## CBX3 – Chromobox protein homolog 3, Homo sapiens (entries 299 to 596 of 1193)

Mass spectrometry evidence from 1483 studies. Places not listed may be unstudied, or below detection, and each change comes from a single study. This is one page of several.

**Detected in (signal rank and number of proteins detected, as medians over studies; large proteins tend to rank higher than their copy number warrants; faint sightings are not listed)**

  BxPC-3 cells | rank 440 of 2800 (4 studies, 230 to 490)
  SK-N-SH cells (Homo sapiens with Severe acute respiratory syndrome coronavirus 2) | rank 560 of 4600 (1 study)
  MDA-MB-231 cells | rank 530 of 4100 (40 studies, middle half 320 to 720)
  MM6 cells | rank 640 of 5900 (1 study)
  SKOV3-IP1 cells | rank 660 of 6300 (1 study)
  HFE cells | rank 340 of 1700 (1 study)
  LGG275 astrocytoma cells | rank 610 of 5300 (1 study)
  SK-N-SH cells (Homo sapiens with West Nile virus) | rank 470 of 3200 (1 study)
  peripheral blood mononuclear cells | rank 640 of 5900 (5 studies, 350 to 1700)
  RH36 cells | rank 550 of 4300 (1 study)
  naive pluripotent stem cells | rank 550 of 4300 (1 study)
  LS180 cells | rank 880 of 11000 (1 study)
  SCaBER cells | rank 620 of 5400 (1 study)
  prostate tumor xenograft | rank 330 of 1500 (1 study)
  SK-MEL-28 cells | rank 710 of 7000 (2 studies, 680 to 740)
  RPTEC/TERT1 cells | rank 490 of 3300 (2 studies, 360 to 630)
  cortical neurons | rank 400 of 2200 (1 study)
  SiHa cells (Homo sapiens with Human papillomavirus type 16) | rank 540 of 3900 (1 study)
  HAP1 cells | rank 720 of 7000 (12 studies, middle half 460 to 980)
  intrahepatic cholangiocarcinoma cell lines | rank 440 of 2700 (1 study)
  umbilical vein endothelial cells | rank 560 of 4100 (6 studies, 310 to 1300)
  ovarian tumor | rank 740 of 7300 (3 studies, 590 to 1700)
  A549 cells (Homo sapiens with Severe acute respiratory syndrome coronavirus 2) | rank 560 of 4100 (4 studies, 250 to 600)
  KURAMOCHI cells | rank 620 of 5100 (1 study)
  naive B cells | rank 500 of 3300 (2 studies, 460 to 550)
  breast tumor | rank 500 of 3200 (9 studies, middle half 410 to 660)
  ABC-1 cells | rank 500 of 3300 (1 study)
  TT cells | rank 790 of 8100 (1 study)
  CaOV3 cells | rank 630 of 5000 (1 study)
  C-28/I2 cells | rank 540 of 3800 (1 study)
  LM2 cells | rank 760 of 7400 (1 study)
  SF188 cells | rank 460 of 2800 (1 study)
  SK-N-SH cells (Homo sapiens with Japanese encephalitis virus) | rank 500 of 3200 (1 study)
  MO3.13 cells | rank 380 of 1800 (4 studies, 250 to 550)
  Huh1 cells | rank 690 of 5900 (2 studies, 320 to 1100)
  A549 cells (Homo sapiens with Simian adenovirus Y25 with Severe acute respiratory syndrome coronavirus 2) | rank 720 of 6400 (1 study)
  HPAF-II cells | rank 560 of 3800 (2 studies, 490 to 620)
  2102Ep cells | rank 510 of 3200 (1 study)
  PSN1 cells | rank 860 of 8900 (1 study)
  hCMEC/D3 cells | rank 680 of 5500 (2 studies, 310 to 1000)
  Patu-T cells | rank 480 of 2800 (1 study)
  KM12 cells | rank 680 of 5500 (2 studies, 420 to 940)
  PNT1A cells | rank 670 of 5300 (1 study)
  Calu-3 cells | rank 800 of 7400 (2 studies, 510 to 1100)
  MUTZ-3 cells | rank 600 of 4200 (1 study)
  circulating osteoprogenitor cells | rank 500 of 2900 (1 study)
  Merkel cell carcinoma xenograft tumor (Homo sapiens with Mus musculus) | rank 960 of 11000 (1 study)
  Caco-2 cells | rank 620 of 4500 (7 studies, 340 to 2300)
  Hs 766T cells | rank 460 of 2400 (2 studies, 330 to 590)
  brain organoids (Homo sapiens with Oropouche virus) | rank 680 of 5200 (1 study)
  DKFZ-BT66 cells | rank 710 of 5700 (1 study)
  OSU-CLL cells | rank 270 of 840 (1 study)
  pericytes (Homo sapiens with Human immunodeficiency virus 1 with Severe acute respiratory syndrome coronavirus 2) | rank 760 of 6500 (1 study)
  JHOC-5 cells | rank 780 of 6900 (2 studies, 620 to 950)
  H1792 cells | rank 510 of 2900 (1 study)
  head and neck squamous cell carcinoma tumor | rank 910 of 9200 (1 study)
  NT2-D1 cells | rank 660 of 4800 (1 study)
  SUIT-2.028 cells | rank 400 of 1700 (1 study)
  1321N1 cells | rank 1000 of 11000 (1 study)
  IMR-90 cells | rank 830 of 7500 (1 study)
  renal proximal tubular epithelial cells | rank 840 of 7500 (1 study)
  renal proximal tubular epithelial cells (Homo sapiens with BK polyomavirus) | rank 830 of 7500 (1 study)
  PC-3 and PC-3M cells | rank 490 of 2600 (1 study)
  BT-549 cells | rank 740 of 5900 (4 studies, 740 to 1700)
  LNCaP cells | rank 690 of 5000 (8 studies, middle half 420 to 1100)
  RPE1 cells | rank 540 of 3000 (5 studies, 400 to 1300)
  jejunal mucosa | rank 780 of 6400 (1 study)
  LUHMES cells | rank 670 of 4700 (2 studies, 370 to 980)
  CD4+ CAR-T cells | rank 700 of 5100 (1 study)
  iPSC-derived cardiac cells | rank 810 of 6800 (1 study)
  H1688 cells | rank 460 of 2200 (1 study)
  cultured cancer cells | rank 900 of 8300 (1 study)
  OE19 cells | rank 560 of 3200 (1 study)
  Caco-2 cells (Homo sapiens with Severe acute respiratory syndrome coronavirus 2) | rank 700 of 5100 (4 studies, 260 to 960)
  stem cell-derived cerebral organoids | rank 740 of 5600 (1 study)
  U2OS cells | rank 690 of 4800 (20 studies, middle half 410 to 1100)
  HPDE cells | rank 500 of 2500 (1 study)
  MNT-1 cells | rank 750 of 5800 (2 studies, 590 to 910)
  iPSC-derived neurons | rank 810 of 6800 (6 studies, 310 to 2100)
  chronic lymphocytic leukemia cells | rank 610 of 3800 (3 studies, 360 to 2200)
  monocytes | rank 530 of 2900 (4 studies, 180 to 1500)
  HPNE cells | rank 700 of 4900 (1 study)
  iPSC-derived neural cells | rank 900 of 8300 (1 study)
  embryoid bodies | rank 840 of 7200 (1 study)
  AC16 cells (Homo sapiens with Severe acute respiratory syndrome coronavirus 2) | rank 660 of 4400 (1 study)
  Capan-2 cells | rank 490 of 2400 (3 studies, 280 to 690)
  SNU-C5 cells (Homo sapiens with Escherichia coli) | rank 950 of 9100 (1 study)
  CHLA-266 cells | rank 520 of 2700 (1 study)
  bone marrow mesenchymal progenitor cells | rank 590 of 3500 (1 study)
  iPSC-derived dopaminergic neurons | rank 940 of 8800 (1 study)
  Calu-3 cells (Homo sapiens with Severe acute respiratory syndrome coronavirus 2) | rank 870 of 7400 (4 studies, 390 to 1400)
  differentiated neural progenitor cells | rank 780 of 5900 (1 study)
  SW1463 cells | rank 940 of 8600 (1 study)
  SNU-C5 cells | rank 900 of 8000 (1 study)
  N/TERT-1 keratinocytes | rank 840 of 6900 (1 study)
  HSMM-C3 cells | rank 650 of 4100 (1 study)
  ACH-3P cells | rank 520 of 2600 (1 study)
  iPSC-derived astrocytes (Homo sapiens with JC polyomavirus) | rank 910 of 7600 (1 study)
  CD8+ T cells | rank 510 of 2400 (4 studies, 350 to 950)
  iPSC-derived myoblasts | rank 790 of 5700 (1 study)
  SNU-387 cells | rank 830 of 6300 (2 studies, 450 to 1200)
  endothelial colony forming cells | rank 950 of 8300 (1 study)
  aortic endothelial cells | rank 820 of 6100 (2 studies, 600 to 1000)
  HepG2 cells | rank 800 of 5800 (21 studies, middle half 510 to 910)
  OECM-1 cells | rank 860 of 6700 (1 study)
  THP-1 macrophages | rank 660 of 4000 (10 studies, middle half 480 to 720)
  iPSC-derived cardiomyocytes | rank 720 of 4600 (8 studies, middle half 420 to 780)
  Huh7 cells (Homo sapiens with MERS coronavirus) | rank 880 of 6900 (1 study)
  lymph node | rank 480 of 2000 (1 study)
  cardiac organoids | rank 770 of 5200 (2 studies, 630 to 910)
  AML blasts | rank 810 of 5800 (2 studies, 170 to 1500)
  pancreatic tumor epithelium | rank 600 of 3200 (1 study)
  GSC456 glioblastoma stem cells | rank 900 of 7000 (1 study)
  HSC-6 cells | rank 610 of 3200 (1 study)
  gingival crevicular fluid | rank 320 of 880 (1 study)
  KM12L4a cells | rank 810 of 5600 (1 study)
  RC-K8 cells | rank 960 of 7800 (1 study)
  oral squamous cell carcinoma | rank 740 of 4600 (1 study)
  PC-3 cells | rank 840 of 5800 (10 studies, middle half 570 to 1100)
  LNCaP-abl cells | rank 480 of 1900 (1 study)
  colorectal cancer organoids | rank 750 of 4600 (4 studies, 99 to 1400)
  T47D cells | rank 720 of 4300 (8 studies, middle half 520 to 1000)
  SK-N-BE(2) cells (Homo sapiens with Human alphaherpesvirus 3) | rank 830 of 5600 (1 study)
  urothelial cells (Homo sapiens with BK polyomavirus) | rank 970 of 7500 (1 study)
  cancer cell lines | rank 930 of 6900 (2 studies, 610 to 1300)
  blood serum | rank 410 of 1300 (1 study)
  low-grade serous ovarian carcinoma cell lines | rank 830 of 5500 (1 study)
  lung microvascular endothelial cells | rank 760 of 4600 (1 study)
  dermal interstitial fluid | rank 340 of 900 (1 study)
  Panc 10.05 cells | rank 840 of 5500 (1 study)
  urothelial cells | rank 980 of 7500 (1 study)
  enteroids | rank 900 of 6300 (1 study)
  iPSC-derived neural stem cells (Homo sapiens with Zika virus) | rank 440 of 1500 (1 study)
  pluripotent stem cell-derived neurons | rank 720 of 4100 (1 study)
  SK-HEP-1 cells | rank 690 of 3600 (1 study)
  NCM460 cells | rank 420 of 1300 (1 study)
  blood neutrophils | rank 670 of 3500 (10 studies, middle half 550 to 1100)
  bone marrow stromal stem cells | rank 690 of 3700 (1 study)
  podocytes | rank 620 of 2900 (1 study)
  CD8+ CAR-T cells | rank 920 of 6400 (1 study)
  NB1 cells | rank 1000 of 8300 (2 studies, 380 to 1700)
  92-1 cells | rank 630 of 2900 (1 study)
  iPSC-derived midbrain dopaminergic neurons | rank 950 of 6800 (2 studies, 420 to 1500)
  SGBS preadipocytes | rank 590 of 2600 (1 study)
  HPAC cells | rank 570 of 2400 (3 studies, 350 to 590)
  MCF10A cells | rank 780 of 4500 (10 studies, middle half 740 to 1000)
  EA.hy926 cells | rank 1000 of 7900 (2 studies, 880 to 1200)
  PL45 cells | rank 580 of 2500 (1 study)
  TIG-3 cells | rank 950 of 6700 (1 study)
  pancreatic ductal adenocarcinoma cells | rank 440 of 1400 (1 study)
  RERF-LC-KJ cells | rank 670 of 3300 (1 study)
  cerebral organoids | rank 860 of 5400 (9 studies, middle half 430 to 1300)
  C3A cells | rank 690 of 3400 (1 study)
  brain endothelial cells | rank 1100 of 8500 (1 study)
  nasal epithelium ALI culture | rank 770 of 4300 (1 study)
  A549 cells (Homo sapiens with Influenza A virus) | rank 990 of 7100 (4 studies, 540 to 1300)
  NCI-H838 cells | rank 660 of 3100 (1 study)
  Hs 578T cells | rank 890 of 5600 (2 studies, 740 to 1000)
  143B cells | rank 800 of 4500 (1 study)
  MDA-MB-415 cells | rank 760 of 4000 (1 study)
  jejunal enterocytes | rank 940 of 6200 (1 study)
  pancreatic tumor | rank 860 of 5100 (4 studies, 730 to 990)
  iPSC-derived neural stem cells | rank 470 of 1500 (1 study)
  Caki-1 cells | rank 570 of 2200 (3 studies, 320 to 650)
  MKL-1 cells (Homo sapiens with Merkel cell polyomavirus) | rank 760 of 3900 (1 study)
  MFM223 and MDA-MB-231 cells | rank 1000 of 6900 (1 study)
  pancreatic duct-like organoids | rank 870 of 5200 (2 studies, 400 to 1400)
  KGN cells | rank 780 of 4100 (3 studies, 560 to 920)
  ovarian clear cell carcinoma cells | rank 960 of 6100 (1 study)
  AsPC-1 cells | rank 770 of 4000 (3 studies, 710 to 850)
  N/TERT keratinocytes | rank 840 of 4700 (1 study)
  AC16 cells | rank 990 of 6500 (2 studies, 560 to 1400)
  MRC-5 cells | rank 840 of 4700 (2 studies, 690 to 1000)
  T24 cells | rank 820 of 4400 (4 studies, 380 to 1300)
  menstrual blood-derived mesenchymal stem cells | rank 440 of 1300 (1 study)
  Ewing sarcoma cells | rank 1100 of 7300 (1 study)
  low-grade serous ovarian cancer cells | rank 730 of 3400 (1 study)
  oral squamous cell carcinoma tissue | rank 520 of 1700 (1 study)
  tumor-associated macrophages | rank 860 of 4700 (2 studies, 310 to 1400)
  BJ-5ta cells | rank 1000 of 6400 (1 study)
  CFPAC-1 cells | rank 590 of 2200 (2 studies, 430 to 760)
  retina | rank 810 of 4100 (2 studies, 440 to 1200)
  cholangiocytes | rank 1100 of 7500 (1 study)
  iPS cells | rank 790 of 3800 (4 studies, 500 to 1200)
  tonsil | rank 760 of 3600 (2 studies, 350 to 1200)
  THP-1 cells (Homo sapiens with Semliki Forest virus) | rank 890 of 4900 (1 study)
  esophagus | rank 860 of 4600 (4 studies, 520 to 2200)
  nasal epithelium ALI culture (Homo sapiens with Severe acute respiratory syndrome coronavirus 2) | rank 840 of 4300 (1 study)
  iPSC-derived neural stem cells (Homo sapiens with Dengue virus) | rank 490 of 1500 (1 study)
  iPSC-derived skeletal muscle cells | rank 440 of 1200 (1 study)
  high-grade glioma | rank 760 of 3500 (2 studies, 520 to 1000)
  NCI-H2030 cells | rank 970 of 5600 (2 studies, 870 to 1100)
  retinal pigment epithelium | rank 1100 of 7100 (1 study)
  NCI-H929 cells | rank 1200 of 8500 (1 study)
  HFF-1 cells (Homo sapiens with Human betaherpesvirus 5) | rank 930 of 5100 (1 study)
  bone marrow leukemic blasts | rank 610 of 2200 (1 study)
  U-87 MG cells | rank 940 of 5200 (4 studies, 660 to 1400)
  pheochromocytoma cells | rank 790 of 3600 (1 study)
  vertebra | rank 990 of 5700 (1 study)
  ovarian carcinoma | rank 870 of 4400 (1 study)
  granulosa cells | rank 830 of 4000 (4 studies, 740 to 920)
  H226 cells | rank 740 of 3100 (1 study)
  A549-hACE2 cells (Homo sapiens with Severe acute respiratory syndrome coronavirus 2) | rank 1100 of 6700 (1 study)
  kidney endothelial cells | rank 1200 of 8500 (1 study)
  bladder cancer cell lines | rank 920 of 4900 (1 study)
  A549-hACE2 cells | rank 1100 of 6700 (1 study)
  RT-112 cells | rank 680 of 2600 (2 studies, 490 to 870)
  liver endothelial cells | rank 1200 of 8400 (1 study)
  lung endothelial cells | rank 1200 of 8500 (1 study)
  HepAD38 cells | rank 890 of 4400 (1 study)
  HUVEC | rank 1100 of 6000 (7 studies, 580 to 1400)
  myospheres | rank 670 of 2500 (1 study)
  cardiac endothelial cells | rank 1200 of 8400 (1 study)
  Hep3B2.1-7 cells | rank 1100 of 6600 (1 study)
  MRC-5 cells (Homo sapiens with Simian adenovirus Y25 with Severe acute respiratory syndrome coronavirus 2) | rank 1000 of 5900 (1 study)
  DU145 cells | rank 1100 of 6200 (2 studies, 730 to 1400)
  tumor | rank 1100 of 6200 (1 study)
  THP-1 cells (Homo sapiens with Mycobacterium marinum) | rank 750 of 3100 (1 study)
  BPH1 cells | rank 540 of 1600 (1 study)
  astrocytes | rank 860 of 4000 (3 studies, 640 to 1500)
  ARPE-19 cells | rank 1100 of 6600 (2 studies, 1000 to 1200)
  amniotic fluid cells | rank 720 of 2700 (1 study)
  brainstem organoids | rank 760 of 3000 (1 study)
  HFF-1 cells | rank 940 of 4700 (4 studies, 530 to 1300)
  dental pulp stem cells | rank 910 of 4400 (1 study)
  HaCaT cells | rank 670 of 2300 (10 studies, middle half 400 to 800)
  monocyte-derived macrophages | rank 990 of 5000 (8 studies, middle half 560 to 1100)
  A549 cells (Homo sapiens with Human adenovirus C serotype 5) | rank 1000 of 5600 (1 study)
  transplanted colon organoids | rank 960 of 4700 (1 study)
  ileum | rank 840 of 3500 (1 study)
  mature monocyte-derived dendritic cells (Homo sapiens with human herpesvirus 2) | rank 880 of 3800 (1 study)
  skin mast cells | rank 760 of 2900 (1 study)
  lymph node perfusate | rank 540 of 1500 (1 study)
  A549 cells (Homo sapiens with Influenza B virus) | rank 1000 of 5300 (1 study)
  colorectal tumor | rank 900 of 4000 (5 studies, 690 to 1100)
  melanoma | rank 1200 of 7300 (3 studies, 930 to 1600)
  HBLAK cells | rank 700 of 2400 (1 study)
  medulloblastoma | rank 1300 of 7700 (2 studies, 540 to 2000)
  mature monocyte-derived dendritic cells | rank 880 of 3800 (1 study)
  liver metastasis | rank 1200 of 7000 (1 study)
  blood outgrowth endothelial cells | rank 1300 of 8300 (1 study)
  pericytes | rank 1200 of 6500 (1 study)
  HaCaT cells (Homo sapiens with Human alphaherpesvirus 1) | rank 1100 of 5800 (1 study)
  air-liquid interface bronchial epithelial cultures (Homo sapiens with Rhinovirus C) | rank 640 of 1900 (1 study)
  neuroepithelial stem cells | rank 830 of 3200 (1 study)
  prostate | rank 1000 of 4700 (2 studies, 560 to 1400)
  monocyte-derived mature dendritic cells (Homo sapiens with Human alphaherpesvirus 2) | rank 910 of 3900 (1 study)
  iPSC-derived cortical neurons | rank 1100 of 5500 (2 studies, 540 to 1600)
  pancreatic stellate cells | rank 750 of 2600 (2 studies, 430 to 1100)
  pelvis | rank 1100 of 5400 (1 study)
  SaOS-2 cells | rank 1100 of 5400 (2 studies, 400 to 1800)
  liver sinusoidal endothelial cells | rank 1200 of 6800 (1 study)
  kidney tubulointerstitium | rank 1200 of 6800 (1 study)
  pancreatic stroma | rank 1100 of 5300 (1 study)
  macrophages | rank 920 of 3900 (1 study)
  placenta | rank 590 of 1600 (3 studies, 350 to 600)
  intestinal epithelial cell monolayers | rank 1100 of 5500 (1 study)
  LX-2 cells | rank 1300 of 7300 (2 studies, 1000 to 1500)
  SiHa cells | rank 560 of 1400 (1 study)
  intracellular in epithelial cells (Pseudomonas aeruginosa with Homo sapiens) | rank 970 of 4200 (1 study)
  thyroid | rank 660 of 1900 (1 study)
  monocyte-derived mature dendritic cells | rank 940 of 3900 (1 study)
  colon | rank 990 of 4300 (7 studies, 370 to 2000)
  dermal lymphatic endothelial cells | rank 1000 of 4600 (1 study)
  SCC-25 cells | rank 870 of 3300 (1 study)
  cytotrophoblast progenitor cells | rank 820 of 2900 (1 study)
  fibroblasts (Homo sapiens with human cytomegalovirus) | rank 1200 of 6600 (1 study)
  urinary bladder | rank 850 of 3100 (2 studies, 800 to 900)
  HFF-1 cells (Homo sapiens with Monkeypox virus) | rank 850 of 3000 (1 study)
  colorectal adenoma | rank 1100 of 5200 (2 studies, 1000 to 1200)
  lymphoblastoid cells | rank 940 of 3600 (2 studies, 510 to 1400)
  dermal fibroblasts | rank 1100 of 5300 (10 studies, middle half 950 to 1500)
  HEK293T cells (Homo sapiens with Human immunodeficiency virus 2) | rank 450 of 820 (1 study)
  honeycomb cyst airway | rank 930 of 3500 (1 study)
  HFFF-TERT fibroblasts (Homo sapiens with human cytomegalovirus) | rank 1200 of 5800 (1 study)
  OCI cells | rank 840 of 2900 (1 study)
  C-33 A cells | rank 580 of 1400 (1 study)
  cancer-associated fibroblasts | rank 1300 of 6700 (2 studies, 790 to 1800)
  glioblastoma cells | rank 950 of 3600 (7 studies, 210 to 1900)
  H1299 cells | rank 1400 of 7300 (3 studies, 920 to 2300)
  A673 cells | rank 1200 of 5900 (2 studies)
  SU-DIPGXIII cells | rank 810 of 2600 (1 study)
  proximal tubular epithelial cells | rank 1300 of 6400 (1 study)
  cortex-derived Silk-Ovarioids | rank 380 of 580 (1 study)
  HLE-B3 cells | rank 1100 of 4600 (1 study)
  iPSC-derived microglia | rank 1100 of 4800 (4 studies, 880 to 1300)
  paraganglioma | rank 940 of 3500 (1 study)
  synovial fibroblasts | rank 1000 of 4100 (2 studies, 380 to 1700)
  monocyte-derived mature dendritic cells (Homo sapiens with Human alphaherpesvirus 1) | rank 1000 of 3900 (1 study)
  bronchial epithelial cells | rank 980 of 3700 (3 studies, 680 to 2100)
  testis | rank 1000 of 3900 (2 studies, 790 to 1200)
  keratinocytes | rank 1000 of 4100 (6 studies, 700 to 1400)
  bone marrow plasma cells | rank 1100 of 4900 (2 studies, 550 to 1700)
  skin organoid epidermis | rank 1400 of 7100 (1 study)
  meibomian gland carcinoma cells | rank 1000 of 3800 (1 study)
  intestinal organoid monolayers (Homo sapiens with microbial community) | rank 1300 of 6300 (1 study)
  brain microvascular endothelial cells | rank 1100 of 4900 (5 studies, 450 to 1400)
  MEG-01 cells | rank 1400 of 7300 (2 studies, 900 to 1900)